Bacillus subtilis ypiB UPF0302 protein YpiB

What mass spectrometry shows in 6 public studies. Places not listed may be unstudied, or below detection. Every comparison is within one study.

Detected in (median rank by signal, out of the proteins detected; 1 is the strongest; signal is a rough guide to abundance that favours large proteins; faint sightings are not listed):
pellicle biofilm: #1300 of 2500 (1 study)
cultured cells: #1100 of 1800 (4 studies, 800 to 1400)

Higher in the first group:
3% ethanol (60 min) vs untreated [Bacillus subtilis PY79 wild-type cells]: 8.8× (n=3)
3% ethanol (60 min) vs untreated, in stressosome deletion strain [Bacillus subtilis PY79 cells with clean deletion of rsbRA-rsbS and all other stressosome components]: 8.3× (n=3)
3% ethanol (60 min) vs untreated, in rsbRA/rsbS stop-codon strain [Bacillus subtilis PY79 cells with stop codons in rsbRA and rsbS and deletion of other stressosome components]: 4.5× (n=3)
rsbRA and rsbS stop codons with other stressosome component deletions vs wild type, untreated [Bacillus subtilis PY79 cells with stop codons in rsbRA and rsbS and deletion of other stressosome components vs Bacillus subtilis PY79 wild-type cells]: 1.7× (n=3)
60 min at 54 °C vs before heat shock, wild type [Bacillus subtilis cultures grown in LB medium at 37 °C]: 5.4× (n=3)
60 min at 54 °C vs before heat shock, ymcA deletion [Bacillus subtilis cultures grown in LB medium at 37 °C]: 2.3× (n=3)
transition phase vs late exponential phase, wild type [Bacillus subtilis 168 cells grown in LB]: 2.9× (n=4)
ymcA deletion vs wild type, late exponential phase [Bacillus subtilis 168 cells grown in LB]: 1.8× (n=4)